Os08g0487800, Os08g0487800 protein in Oryza sativa

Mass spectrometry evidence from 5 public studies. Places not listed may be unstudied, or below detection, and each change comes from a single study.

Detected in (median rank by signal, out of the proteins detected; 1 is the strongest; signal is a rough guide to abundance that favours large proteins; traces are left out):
- leaf  rank 420 of 6200 (3 studies, 340 to 3700)
- shoot  rank 400 of 4300 (1 study)
- shoot (Oryza sativa with Rhizoctonia solani)  rank 440 of 4300 (1 study)
- seedling  rank 700 of 4200 (1 study)

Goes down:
- Schizotetranychus oryzae infestation vs control — leaves of greenhouse-grown Oryza sativa cv. Nipponbare plants — 1.5x (n=3)